Title: Cricetulus griseus U1 small nuclear ribonucleoprotein 70 kDa (Snrnp70)

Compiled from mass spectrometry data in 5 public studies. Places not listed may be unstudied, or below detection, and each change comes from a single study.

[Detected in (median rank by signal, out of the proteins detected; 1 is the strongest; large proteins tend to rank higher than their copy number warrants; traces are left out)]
CHO-K1GS cells; no. 280 of 4700 (1 study)
CHO-K1 cells; no. 540 of 3700 (4 studies, 300 to 860)
CHO cells; no. 550 of 1100 (1 study)

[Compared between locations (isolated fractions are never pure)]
small extracellular vesicles vs soluble host cell protein, late death phase [Cricetulus griseus CHO-K1 cells]: quantified only in EV late death (n=2)